Title: Polar anionic metabolites in liver of sedentary adult female F344 rats

Livers came from 6-month-old female Fischer 344 rats that served as sedentary controls in an 8-week progressive treadmill endurance training study. Control rats were placed on a stationary treadmill on a similar schedule to the trained rats. Frozen liver powder was analysed by ion-pair reversed-phase chromatography in negative mode, which suits charged metabolites such as nucleotides, sugar phosphates and organic acids.

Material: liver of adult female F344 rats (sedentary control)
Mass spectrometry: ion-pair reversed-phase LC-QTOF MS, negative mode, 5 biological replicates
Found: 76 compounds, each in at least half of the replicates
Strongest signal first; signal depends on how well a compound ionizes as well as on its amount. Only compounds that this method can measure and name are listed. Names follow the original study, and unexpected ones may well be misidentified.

Rank	Compound
1	Glutathione disulfide
2	AMP
3	Glutathione
4	Glycerol 3-phosphate
5	ADP
6	ATP
7	UDP-glucose
8	Gluconic acid
9	NAD+
10	UMP
11	UDP-N-acetylglucosamine
12	Lactic acid
13	IMP
14	Taurine
15	Hexose phosphate
16	NADP+
17	Leucine or Isoleucine
18	Glutamine
19	Pentose phosphate
20	FAD
21	NADH
22	Leucine
23	Sedoheptulose 7-phosphate
24	GMP
25	UDP
26	Hexose
27	Succinic acid
28	Glutamic acid
29	Citric acid or Isocitric acid
30	Malic acid
31	UTP
32	2-Phosphoglyceric acid or 3-Phosphoglyceric acid
33	Isoleucine
34	UDP-glucuronic acid
35	Valine
36	CMP
37	Tyrosine
38	Phenylalanine
39	Fructose 6-phosphate
40	Tryptophan
41	GDP
42	Inosine
43	Fumaric acid
44	Aspartic acid
45	Xanthine
46	GTP
47	Pyruvic acid
48	Histidine
49	Methionine
50	Glucose
51	N-Acetylglucosamine 1-phosphate
52	Threonine
53	NADPH
54	Phosphoenolpyruvic acid
55	Alanine
56	6-Phosphogluconic acid
57	Hypoxanthine
58	Proline
59	Adenosine
60	Erythrose 4-phosphate
61	Pantothenic acid
62	Asparagine
63	Ornithine
64	Acetyl-CoA
65	Fructose 1,6-bisphosphate
66	Citrulline
67	Creatine
68	Phosphocreatine
69	Phosphoserine
70	Dihydroxyacetone phosphate
71	Phenylpyruvic acid
72	Creatinine
73	Homocysteic acid
74	Deoxyuridine
75	2-Oxoglutaric acid
76	Acetylphosphate

Glutathione and glutathione disulfide lead the list, alongside adenine nucleotides and the UDP-sugars used for glycogen synthesis and glucosamine metabolism. Glutathione is easily oxidised during tissue handling and extraction, so the measured disulfide may overstate oxidation in vivo. Signal strength also depends on how well each compound ionises, so ranks are only a rough guide to actual concentrations.